# ADAR (Adenosine deaminase, RNA specific), Bos taurus [F1MUM9]

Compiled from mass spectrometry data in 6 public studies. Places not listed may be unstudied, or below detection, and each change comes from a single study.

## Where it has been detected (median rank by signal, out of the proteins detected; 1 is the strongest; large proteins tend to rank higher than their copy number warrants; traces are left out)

MDBK cells (Bos taurus with Caprine alphaherpesvirus 1) | #250 of 3100 (1 study)
MDBK cells | #440 of 3100 (1 study)
arcuate nucleus | #950 of 4300 (1 study)
anterior pituitary | #1000 of 3800 (1 study)
testis | #1100 of 4400 (1 study)
peripheral blood lymphocytes | #1200 of 1900 (1 study)
myoblasts | #2600 of 4800 (1 study)